# Anti-LIS1 immunoprecipitation from nuclear extracts of wild-type mouse embryonic stem cells, compared with beads alone

LIS1 (gene Pafah1b1) is best known as a regulator of cytoplasmic dynein and is required for early mouse development. Nuclei of wild-type mouse embryonic stem cells were extracted with high salt, and the extract was immunoprecipitated with a monoclonal anti-LIS1 antibody on protein A/G beads. Beads alone served as the control, to pick out proteins that co-purify with LIS1 in the nucleus.

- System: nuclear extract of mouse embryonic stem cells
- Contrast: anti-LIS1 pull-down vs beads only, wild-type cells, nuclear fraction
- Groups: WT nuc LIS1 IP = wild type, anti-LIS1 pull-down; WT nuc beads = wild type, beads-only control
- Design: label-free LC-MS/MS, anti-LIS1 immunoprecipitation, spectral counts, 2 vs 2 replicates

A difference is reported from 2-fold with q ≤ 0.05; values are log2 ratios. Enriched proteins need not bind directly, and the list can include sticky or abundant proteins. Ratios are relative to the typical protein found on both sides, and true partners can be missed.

Of 1733 proteins tested, 2 were enriched.

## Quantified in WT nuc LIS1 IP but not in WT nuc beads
symbol	protein_name	replicates_detected
Ago2	Protein argonaute-2	2/2
Pafah1b1	Platelet-activating factor acetylhydrolase IB subunit beta	2/2

Both the bait LIS1 and Argonaute-2 were detected only in the anti-LIS1 pull-down. This places a LIS1–Argonaute association in the nuclear fraction as well as in the cytoplasm. Argonaute-2 is the slicer protein of the microRNA-guided silencing complex.